Succinylglutamate desuccinylase (astE) in Escherichia coli

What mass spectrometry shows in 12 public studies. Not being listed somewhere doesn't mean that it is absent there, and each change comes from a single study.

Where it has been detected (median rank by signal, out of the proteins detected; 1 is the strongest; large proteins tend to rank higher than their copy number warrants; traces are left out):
- biofilm	rank 810 of 2100 (2 studies, 680 to 930)
- cultured cells	rank 1200 of 2200 (7 studies, 940 to 1600)

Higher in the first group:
- Escherichia coli K-12 MG1655 cultures; 5x rnpA49 amplification vs rnpA49 parent, both at 30 C: 2-fold (n=2)
- Escherichia coli K-12 MG1655 cultures; 5x rnpA49 amplification vs rnpA49 parent, both at 40 C: 1.4-fold (n=2)
- Escherichia coli BW25113 cells grown in Mueller Hinton broth, stationary phase; tolC ybjP double deletion vs wild type, stationary phase: 2.5-fold (n=3)

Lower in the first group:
- biofilms of Escherichia coli variant TMN_2 derived from strain Ec1655 vs biofilms of Escherichia coli strain Ec1655; TMN-selected variant TMN_2 vs parental strain, both water controls: 1.8-fold (n=4)
- Escherichia coli cells; pta mutant vs wild type: 2.1-fold (n=3)
- Escherichia coli W3110 Δrha cells carrying a rhamnose-inducible expression vector, grown in LB; periplasmic hGH production (Hbp signal peptide) vs empty vector: quantified only in empty vector (n=3)
- Escherichia coli W3110 Δrha cells carrying a rhamnose-inducible expression vector, grown in LB; periplasmic hGH production (OmpA signal peptide) vs empty vector: quantified only in empty vector (n=3)
- Escherichia coli W3110 Δrha cells carrying a rhamnose-inducible expression vector, grown in LB; periplasmic hGH production (PhoA signal peptide) vs empty vector: quantified only in empty vector (n=3)
- Escherichia coli K-12 MG1655 cultures; lon E240K suppressor vs rnpA49 parent, both at 30 C: 1.6-fold (n=2)